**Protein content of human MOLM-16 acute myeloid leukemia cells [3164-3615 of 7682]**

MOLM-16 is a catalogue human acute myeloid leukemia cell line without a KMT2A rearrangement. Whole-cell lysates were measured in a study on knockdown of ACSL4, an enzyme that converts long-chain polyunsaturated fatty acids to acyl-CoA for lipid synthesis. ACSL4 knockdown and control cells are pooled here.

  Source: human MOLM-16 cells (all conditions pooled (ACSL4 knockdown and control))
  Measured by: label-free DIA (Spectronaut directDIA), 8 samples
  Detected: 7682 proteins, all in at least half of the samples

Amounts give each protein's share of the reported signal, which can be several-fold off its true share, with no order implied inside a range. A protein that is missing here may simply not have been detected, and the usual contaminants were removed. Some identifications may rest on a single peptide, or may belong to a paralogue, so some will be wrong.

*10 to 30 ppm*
  AACS
  ACP5
  ACSL5
  ACY1
  AGAP3
  AGO2
  AKT1
  ANAPC5
  ANKMY2
  ANLN
  AP1S1
  AP3B2
  AP4S1
  ARFGAP1
  ARFGAP3
  ARIH2
  ARL2BP
  ARRB2
  ASCC2
  ATAD2
  ATG2A
  ATG9A
  ATL2
  ATP2B1
  AURKA
  B2M
  B3GALT6
  BAZ2A
  BCKDHA
  BCL10
  BCL2L13
  BRAP
  BRIX1
  C1D
  C5orf22
  CAMK2D
  CARD11
  CARD9
  CASK
  CASP4
  CASP9
  CAVIN1
  CBR4
  CC2D1B
  CCDC43
  CCDC83
  CCDC93
  CCNE1
  CCS
  CCZ1B/CCZ1
  CD46
  CD63
  CDC16
  CDKAL1
  CENPB
  CENPC
  CETN2
  CFAP45
  CFDP1
  CHD1
  CHMP5
  CHMP7
  CHPT1
  CIAO2A
  CIP2A
  CMSS1
  CNOT11
  CNOT4
  CNOT7
  COA3
  COA7
  COG3
  COG8
  COL18A1
  COMMD4
  CORO7
  COX6B1
  CPD
  CRBN
  CRIPT
  CSTF2T
  CTDSPL2
  CYBC1
  CYP24A1
  CYRIA
  DCAKD
  DDX56
  DEF6
  DFFA
  DGUOK
  DHODH
  DHRS3
  DHRS4
  DLGAP4
  DNAH17
  DNAJB4
  DOCK6
  DOCK7
  DPYSL2
  DSTN
  DYNLT1
  EDEM1
  EEF1A2
  ELAVL4/ELAVL2
  ELP4
  EMC3
  EMC6
  EMC8
  ENDOG
  EPHX1
  EPN1
  ERC1
  ERCC3
  ERCC6L
  ERG28
  ERGIC1
  ERMP1
  EXOC6
  EXOC7
  FAIM
  FAM204A
  FAM20B
  FANCD2
  FAR1
  FAR2
  FASTKD2
  FBXO22
  FBXO4
  FDXR
  FHIP2A
  FKBP15
  FMNL2
  FOXK2
  FTH1
  FTSJ1
  FTSJ3
  GABARAP
  GADD45GIP1
  GALNT7
  GATB
  GATD1
  GBP2
  GLTP
  GMFB
  GNB4
  GNE
  GOLPH3L
  GORASP2
  GOSR1
  GPATCH11
  GPATCH2
  GPR89A/GPR89B
  GSN
  GTF2H1
  GTF2H3
  GYS1
  HAX1
  HDHD2
  HDHD5
  HGSNAT
  HIBADH
  HMGCS1
  HS2ST1
  HSDL1
  IBA57
  IDH3B
  IDI1
  IGF2R
  IKBKB
  IMP3
  IMP4
  INTS10
  INTS2
  INTS6L
  INTS7
  IRAK1
  IRF3
  ISY1
  ITPR1
  JAGN1
  JTB
  KANK2
  KAT8
  KATNA1
  KCNN4
  KCTD15
  KDM5C
  KIFC1
  KLC4
  KLHDC4
  KNTC1
  LEMD3
  LETMD1
  LIN7C
  LNPEP
  LRCH4
  LSM1
  LTN1
  LYPLA2
  MAEA
  MAFG
  MAN1A1
  MAP2K2
  MAP2K3
  MAP3K20
  MARCKSL1
  MARK3
  MATK
  MCM3AP
  MED12
  MED16
  MED17
  MED23
  MED27
  MFSD1
  MICAL2
  MIER1
  MKKS
  MKLN1
  MLF2
  MLYCD
  MMAB
  MRPL28
  MRPL3
  MRPL47
  MRPS18A
  MRPS26
  MRPS35
  MRPS5
  MRPS9
  MT-ATP8
  MT-ND1
  MTHFR
  MTSS1
  MYL4
  MYL6B
  MYO1G
  MYO5C
  NAA30
  NAA35
  NCAPG2
  NCDN
  NCKAP1L
  NDUFAF1
  NDUFAF3
  NDUFB7
  NEK7
  NFE2
  NFS1
  NFYC
  NME7
  NMI
  NMNAT1
  NOP9
  NR2C2AP
  NRF1
  NSMCE3
  NUMB
  ORAI1
  ORC3
  ORC4
  OXSM
  PANK4
  PC
  PCBP3
  PCF11
  PDE6D
  PDHX
  PDK1
  PDLIM5
  PEX14
  PFDN6
  PGGT1B
  PHC2
  PHF8
  PIGK
  PIK3C3
  PIK3R1
  PKN2
  PLCB2
  PLEKHF2
  POGLUT3
  POLE
  POLR3C
  POLRMT
  POTEI
  PPIL2
  PPP1R12C
  PPP1R14A
  PPP2R5A
  PPP2R5D
  PPP2R5E
  PPWD1
  PRCP
  PRMT6
  PRPF39
  PRRC2B
  PRUNE1
  PSAP
  PSMG3
  PTGR2
  PTMS
  PTPRA
  PUM2
  PUS7L
  PYCR2
  PYCR3
  Putative uncharacterized protein FLJ43343 (Q6ZUT4)
  QRICH1
  RAB6A
  RABIF
  RACGAP1
  RAD21
  RAF1
  RARS2
  RBM27
  RBM7
  RBMS1
  RBMXL1
  RCE1
  RCL1
  RCN2
  RFX1
  RHOT2
  RIDA
  RIOX1
  RMDN3
  RPE
  RPL36AL
  RPLP0P6
  RPP25L
  RPRD1A
  RPRD2
  RPS19BP1
  RPS6KA1
  RPUSD2
  RRAGD
  RRP15
  RSF1
  RSL24D1
  RYR3
  S100A11
  SAMD9
  SATB2
  SCAMP2
  SCARB1
  SDAD1
  SDCBP
  SDF2L1
  SDHC
  SENP3
  SEPHS2
  SETD1A
  SETMAR
  SFXN4
  SGPP1
  SH3BGRL2
  SKIC3
  SLC25A19
  SLC25A30
  SLC25A36
  SLC44A2
  SLMAP
  SMAD3
  SMIM1
  SNAP23
  SNX15
  SNX17
  SOD2
  SPAG9
  SPG21
  SPTY2D1
  SQSTM1
  SRCAP
  SRPK1
  SSU72
  STAMBP
  STEEP1
  STK17A
  STRN3
  STX12
  STXBP5
  SUGP1
  SWAP70
  SYF2
  TAB1
  TAF5
  TAOK2
  TBC1D13
  TBC1D22A
  TCF12
  TCF25
  TDRD5
  THNSL1
  THOC3
  THOC5
  TIMM22
  TIMP1
  TLE4
  TM9SF1
  TMED7
  TMEM123
  TMEM126B
  TMEM14C
  TMEM167B
  TMEM184C
  TMEM192
  TMEM209
  TMEM256
  TP53I3
  TPD52
  TRAM1
  TRIM11
  TRIM26
  TRIM65
  TRMT112
  TRRAP
  TSPAN14
  TTC38
  TTC9C
  TTL
  TXNDC11
  UAP1
  UBA5
  UBE2Q2
  UBIAD1
  UBQLN1
  UBR1
  UNC13D
  UNG
  UQCC1
  UQCC2
  USP28
  USP3
  USP8
  WAC
  WARS2
  WASHC4
  WDR11
  XK
  XRN1
  YIF1B
  YIPF6
  ZC3H13
  ZCCHC10
  ZCCHC8
  ZDHHC20
  ZGPAT
  ZNF430
  ZNF439
  ZNF787
  ZNF93